**moaE, Molybdopterin synthase catalytic subunit, Bacillus subtilis [O31705]**

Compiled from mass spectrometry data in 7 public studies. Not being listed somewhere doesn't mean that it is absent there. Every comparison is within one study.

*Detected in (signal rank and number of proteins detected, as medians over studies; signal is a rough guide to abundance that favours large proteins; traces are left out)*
• cultured cells; #850 of 1700 (6 studies, 670 to 1500)
• pellicle biofilm; #1500 of 2500 (1 study)

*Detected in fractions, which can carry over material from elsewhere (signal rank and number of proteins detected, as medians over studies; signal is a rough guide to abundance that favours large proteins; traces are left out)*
• cultured cells, soluble fraction; #430 of 1700 (1 study)

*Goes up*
• 3% ethanol (60 min) vs untreated, in Bacillus subtilis PY79 wild-type cells: 1.9x (n=3)
• 3% ethanol (60 min) vs untreated, in stressosome deletion strain, in Bacillus subtilis PY79 cells with clean deletion of rsbRA-rsbS and all other stressosome components: 1.6x (n=3)
• 3% ethanol (60 min) vs untreated, in rsbRA/rsbS stop-codon strain, in Bacillus subtilis PY79 cells with stop codons in rsbRA and rsbS and deletion of other stressosome components: 2x (n=3)

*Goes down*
• 32 h vs 8 h of biofilm growth, in pellicle biofilm of Bacillus subtilis NCIB 3610: 1.6x (n=3)